Small molecules identified in raw chicken egg white by LC-MS/MS

Raw egg white from the chicken (Gallus gallus) was analysed by reversed-phase liquid chromatography with tandem mass spectrometry in positive ion mode. Compounds were named by matching fragment spectra to spectral libraries.

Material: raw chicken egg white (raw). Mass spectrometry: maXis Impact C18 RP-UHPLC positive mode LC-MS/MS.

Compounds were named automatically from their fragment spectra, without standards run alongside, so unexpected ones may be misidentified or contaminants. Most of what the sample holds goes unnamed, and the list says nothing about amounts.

  Guanine
  Lumichrome
  Phenylalanine
  Riboflavin
  Tryptophan
  Tyrosine

Riboflavin is expected, since egg white contains a dedicated riboflavin-binding protein; lumichrome is its photodegradation product.